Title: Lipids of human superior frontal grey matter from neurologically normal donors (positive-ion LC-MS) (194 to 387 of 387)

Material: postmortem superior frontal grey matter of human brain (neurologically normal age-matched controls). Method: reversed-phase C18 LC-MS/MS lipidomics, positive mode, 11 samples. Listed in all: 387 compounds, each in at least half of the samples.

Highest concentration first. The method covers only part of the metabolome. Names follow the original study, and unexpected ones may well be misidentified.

PC 20:3_20:3; TG 16:0_18:0_18:1; TG 16:0_16:0_24:1; TG 16:0_16:1_18:2; HexCer 18:2;O2/25:1; HexCer 18:1;O2/20:1; TG 18:0_17:1_18:0; PC O-42:3; HexCer 18:1;O2/20:0; PC O-16:0_22:5; PC O-14:1_22:4; PC O-14:1_20:4; SM 18:2;O2/20:1; TG 16:0_17:1_18:1; TG 16:0_18:1_20:4; TG 18:0_18:1_18:1; PC 42:10; DG 18:0_22:6; TG 16:0_16:0_23:1; PC 37:1.
PC 44:2; DG 16:0_20:4; LPC 22:6; PC 16:1_13:0; TG 16:0_18:1_22:6; PC O-16:1_22:5; SHexCer 18:1;O2/22:0;O; LPC 20:4; HexCer 44:2;O3; PC O-33:1; DG 18:1_20:4; TG 18:1_18:1_20:4; PC O-38:4; TG 25:0_16:0_18:1; SM 20:1;O2/24:3; PC O-38:5; PC 17:1_20:1; DG 18:1_18:1; PC 30:1; HexCer 16:1;O2/23:1.
HexCer 43:2;O3; SHexCer 18:1;O2/26:2; PC O-40:6; HexCer 16:1;O2/23:0;O; TG 44:1; TG 16:0_18:1_23:0; SHexCer 18:1;O2/25:2; PE P-16:0_20:3; TG 26:1_16:0_16:0; TG 14:0_16:1_16:1; PC 42:7; TG 17:1_18:1_18:1; TG 18:0_18:1_20:1; TG 14:0_15:0_16:1; PC 18:4_17:0; SHexCer 18:1;O2/20:0; CE 30:5; SHexCer 18:0;O2/25:1; PC 22:0_13:0; TG 18:1_18:3_18:3.
TG 20:1_18:1_18:1; PC O-40:4; PC O-16:1_20:4; Sphingosine; PE P-18:1_15:0; DG 16:0_22:6; TG 19:1_18:1_18:1; TG 17:0_18:1_18:1; CE 16:1; PC 28:0; TG 16:0_18:1_22:4; TG 16:0_18:1_23:1; SM 44:3;O2; CE 26:5; SM 40:0;O3; PE P-18:0_22:1; SHexCer 18:2;O2/26:1; TG 12:0_12:0_18:1; SM 42:1;O3; TG 18:1_18:1_22:1.
DG 18:0_22:4; TG 16:0_18:1_24:1; SM 18:1;O2/14:0; TG 18:3_18:2_18:3; SHexCer 18:1;O2/26:0;O; TG 18:0_18:0_18:0; SHexCer 42:3;O3; PC O-39:1; SM 39:1;O2; PC 20:1_20:1; SM 18:2;O2/22:1; PC O-42:5; PC O-42:2; SM 43:3;O2; SM 17:0;O2/20:4; PC O-20:4_18:1; LPC 18:2; PC 42:4; LPC 18:3; TG 26:0_16:0_16:0.
SM 34:2;O2; SHexCer 18:1;O2/22:1; TG 18:1_18:1_24:1; PE P-18:0_24:2; TG 25:1_16:0_18:1; PC 17:1_22:4; TG 18:3_18:3_18:3; PC 39:4; SM 42:0;O3; TG 26:0_16:0_18:1; PC 40:0; PC O-18:2_18:1; PC 40:1; PC O-42:4; DG 18:0_20:1; TG 18:0_20:4_20:4; SM 37:2;O2; PC O-35:1; TG 26:1_16:0_18:1; PC 46:5.
PC O-33:0; PC O-35:2; PC O-14:1_16:0; DG 16:0_20:3; LPC 20:3; LPC 22:4; TG 18:1_18:1_22:4; PC 27:1_16:1; PC O-40:1; PE P-18:1_23:1; DG 16:0_22:4; LPC 14:0; TG 25:1_18:1_18:1; TG 8:0_10:0_10:0; SM 17:0;O2/16:1; TG 16:0_16:0_24:0; PC O-40:8; SHexCer 42:1;O3; PC O-34:6; PC 39:1.
SM 18:2;O2/18:1; LPC 20:1; PC O-31:0; PC 27:1_16:0; PC O-36:0; SHexCer 18:2;O2/23:0;O; SM 41:0;O3; TG 26:1_18:1_18:1; PC O-37:2; TG 15:0_16:0_24:0; Sphingosine 18:2; SHexCer 19:2;O2/26:0; PC 25:1_16:0; SM 34:4;O2; PC 44:5; TG 8:0_8:0_10:0; PC 20:1_21:1; TG 26:1_16:0_20:4; LPC O-18:1; LPC 15:0.
CAR 16:0; LPC O-16:2; LPC O-16:0; LPC 17:1; CAR 18:1; LPC 22:5; CAR 18:0; LPC O-16:1; LPC O-18:0; PC 25:0_17:0; CAR 22:1; LPC 19:0; SM 35:4;O2; CAR 22:0; CAR 24:1; TG 26:1_18:0_18:1; CAR 20:0; DG 18:0_22:1; SM 36:1;O3; SM 37:3;O2.
SM 32:0;O2; SM 32:2;O2; TG 27:1_18:1_18:1; CAR 14:0; LPC 28:0; TG 28:1_18:1_18:1; CAR 18:2; LPC 20:0; SM 31:1;O2; CAR 14:1; TG 8:0_8:0_8:0; CAR 12:0; CAR 15:0; CAR 13:0.